## Arabidopsis thaliana At1g35420 – Carboxymethylenebutenolidase homolog

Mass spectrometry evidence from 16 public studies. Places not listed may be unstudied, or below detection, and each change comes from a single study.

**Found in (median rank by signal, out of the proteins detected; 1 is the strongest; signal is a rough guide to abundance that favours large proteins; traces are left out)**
rosette  no. 1200 of 2000 (2 studies, 1000 to 1300)
leaf  no. 1400 of 2900 (4 studies, 1100 to 1800)
seedling  no. 2300 of 5800 (5 studies, 1800 to 3000)
whole plant  no. 3000 of 4800 (4 studies, 2200 to 4500)
seed  no. 4500 of 7800 (1 study)

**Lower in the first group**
gnat7 knockout vs wild type [rosette leaves of 7-week-old Arabidopsis thaliana Col-0 plants grown in short days]: 1.5x (n=4)
nitrogen starvation vs control with nitrogen [Arabidopsis thaliana Col-0 plants]: 2.3x (n=4)
carbon starvation vs control with carbon, in atg5 knockout [Arabidopsis thaliana plants]: 2x (n=4)
nitrogen starvation vs control with nitrogen, in atg5 knockout [Arabidopsis thaliana plants]: 2.4x (n=4)
nitrogen starvation vs control with nitrogen, in atg7 knockout [Arabidopsis thaliana plants]: 3.8x (n=4)
nitrogen starvation vs control with nitrogen, in atg8 nine-gene mutant [Arabidopsis thaliana plants]: 2.7x (n=4)